# CA2, Carbonic anhydrase 2, Bos taurus [P00921]

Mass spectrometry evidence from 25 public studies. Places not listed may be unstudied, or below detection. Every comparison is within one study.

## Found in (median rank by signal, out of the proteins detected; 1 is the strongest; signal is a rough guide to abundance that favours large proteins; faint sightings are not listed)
* kidney — #170 of 5200 (1 study)
* submandibular gland — #160 of 3100 (1 study)
* vitreous humor — #100 of 1200 (1 study)
* blood serum — #100 of 400 (1 study)
* longissimus thoracis muscle — #140 of 600 (1 study)
* liver — #230 of 720 (1 study)
* anterior pituitary — #540 of 3800 (1 study)
* foodcrust — #150 of 230 (1 study)
* endometrial epithelial cells — #470 of 1700 (1 study)
* MDBK cells (Bos taurus with Caprine alphaherpesvirus 1) — #650 of 3100 (1 study)
* skeletal muscle — #360 of 940 (1 study)
* MDBK cells — #660 of 3100 (1 study)
* peripheral blood lymphocytes — #550 of 1900 (1 study)
* arcuate nucleus — #840 of 4300 (1 study)
* sperm — #550 of 1700 (3 studies, 540 to 590)
* cerebral cortex — #580 of 1200 (1 study)
* corpus luteum — #760 of 1700 (1 study)
* testis — #1500 of 4400 (1 study)
* myoblasts — #1900 of 4800 (1 study)
* embryo — #1100 of 1700 (1 study)
* rumen epithelium — #1600 of 3000 (1 study)

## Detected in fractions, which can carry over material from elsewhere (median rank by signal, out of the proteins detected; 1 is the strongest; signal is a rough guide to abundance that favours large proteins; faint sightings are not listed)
* lens cortex, soluble fraction — #42 of 710 (1 study)
* lens cortex, insoluble fraction — #70 of 1200 (1 study)
* fetal bovine serum, small extracellular vesicles — #140 of 800 (1 study)
* rod outer segments, membranes — #340 of 2900 (1 study)

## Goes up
* corpus luteum of German Fleckvieh dairy cows | pregnancy month >7 vs month 1-2 | 3.3x (n=8)

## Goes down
* small extracellular vesicles isolated by ultracentrifugation from foetal bovine serum | heat inactivation after EV depletion vs no heat inactivation | 2.8x (n=3)
* small extracellular vesicles isolated by ultracentrifugation from foetal bovine serum | heat inactivation after EV depletion vs heat inactivation before EV depletion | 3.1x (n=3)

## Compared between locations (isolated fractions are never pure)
* insoluble fraction of lens cortex fiber cells from bovine lenses | outer cortex region 2 vs inner cortex | 2.1x lower (n=4)